**Asparaginase (CG-6428) in Drosophila melanogaster [Q9W4N6]**

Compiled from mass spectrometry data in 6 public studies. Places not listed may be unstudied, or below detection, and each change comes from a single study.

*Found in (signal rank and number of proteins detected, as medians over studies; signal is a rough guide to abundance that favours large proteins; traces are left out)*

S2R+ cells | #2000 of 4200 (1 study)
head | #3300 of 5800 (2 studies, 2400 to 4200)
prepupa | #4500 of 6900 (1 study)

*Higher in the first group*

fat body of third instar Drosophila melanogaster larvae | POLγ exonuclease-deficient mtDNA mutator vs tamas wild-type control | 1.9x (n=4)
dissected guts of adult male Drosophila melanogaster | P. entomophila infection (16 h) vs uninfected | 2x (n=5)